**Beta-catenin-like protein 1 homolog (ctnnbl1) in Schizosaccharomyces pombe [Q9UUK1]**

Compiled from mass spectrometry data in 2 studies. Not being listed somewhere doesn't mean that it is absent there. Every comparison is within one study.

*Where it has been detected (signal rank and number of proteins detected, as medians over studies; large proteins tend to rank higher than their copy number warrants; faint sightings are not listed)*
cultured cells | no. 1200 of 2300 (1 study)

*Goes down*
Schizosaccharomyces pombe whole-cell lysates | phosphate-free medium for 8 h vs before starvation | 1.5×
Schizosaccharomyces pombe whole-cell lysates | phosphate-free medium for 12 h vs before starvation | 1.6×
Schizosaccharomyces pombe whole-cell lysates | phosphate-free medium for 24 h vs before starvation | 1.3×